**Arabidopsis thaliana PIFI (Protein POST-ILLUMINATION CHLOROPHYLL FLUORESCENCE INCREASE, chloroplastic) [Q9LVZ5]**

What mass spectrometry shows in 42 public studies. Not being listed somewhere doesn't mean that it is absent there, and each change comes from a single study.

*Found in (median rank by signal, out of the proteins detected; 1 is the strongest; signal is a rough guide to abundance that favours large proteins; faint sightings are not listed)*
- rosette — rank 640 of 3800 (3 studies, 440 to 760)
- shoot — rank 770 of 4400 (5 studies, 300 to 4000)
- seedling — rank 1100 of 4500 (14 studies, middle half 740 to 1800)
- leaf — rank 880 of 2600 (12 studies, middle half 690 to 970)
- whole plant — rank 1200 of 4800 (4 studies, 310 to 2700)
- leaf epidermis — rank 1700 of 3700 (1 study)
- seedling (Arabidopsis thaliana with Actinacidiphila cocklensis) — rank 1400 of 2400 (1 study)
- leaf epidermis (Arabidopsis thaliana with Fusarium graminearum) — rank 1800 of 3600 (1 study)
- seedling (Arabidopsis thaliana with Actinacidiphila bryophytorum) — rank 1500 of 2400 (1 study)

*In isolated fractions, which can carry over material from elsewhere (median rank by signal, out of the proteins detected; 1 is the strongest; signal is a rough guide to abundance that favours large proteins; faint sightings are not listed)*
- shoot, thylakoids — rank 160 of 2600 (1 study)
- chloroplasts — rank 380 of 3700 (1 study)
- leaf, thylakoid membranes — rank 320 of 1600 (2 studies, 250 to 380)

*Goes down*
- iron deficiency vs control [rosette leaves of hydroponically grown Arabidopsis thaliana Col-0 plants]: 2.2× (n=4)
- simultaneous copper and iron deficiency vs control [rosette leaves of hydroponically grown Arabidopsis thaliana Col-0 plants]: 2.4× (n=4)
- pNHP1 line vs wild type [leaves of 28-day-old Arabidopsis thaliana plants]: 1.6× (n=3)
- pNHP2 line vs wild type [leaves of 28-day-old Arabidopsis thaliana plants]: 1.6× (n=3)
- gun1-101 clpc1 double mutant (20 days) vs wild type (11 days) [seedlings of Arabidopsis thaliana Col-0]: 1.7× (n=3)
- bpg2 mutant with heterozygous uS10c deletion vs wild type [3-day-old Arabidopsis thaliana seedlings]: 2.6× (n=3)
- 150 mM NaCl for 2 days vs untreated, in Col-0 [seedlings of Arabidopsis thaliana Col-0]: 4.3× (n=3)
- proUBQ10::sfGFP-MfnG (OMY-producing) vs wild type [shoots of 14-day-old Arabidopsis thaliana seedlings grown on MS Gelzan plates]: 2.3× (n=3)
- carbon starvation vs control with carbon [Arabidopsis thaliana Col-0 plants]: 11× (n=4)
- nitrogen starvation vs control with nitrogen [Arabidopsis thaliana Col-0 plants]: 4.2× (n=4)
- carbon starvation vs control with carbon, in atg5 knockout [Arabidopsis thaliana plants]: 13× (n=4)
- nitrogen starvation vs control with nitrogen, in atg5 knockout [Arabidopsis thaliana plants]: 5.1× (n=4); this study has 4 more such comparisons